Title: THO complex subunit 4 (alyref), Xenopus tropicalis

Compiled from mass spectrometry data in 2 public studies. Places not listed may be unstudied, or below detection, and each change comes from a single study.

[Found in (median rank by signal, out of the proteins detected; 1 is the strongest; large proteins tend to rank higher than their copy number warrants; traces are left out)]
embryo  no. 900 of 1900 (1 study)
toe tip  no. 1200 of 2300 (1 study)
back skin  no. 1400 of 2100 (1 study)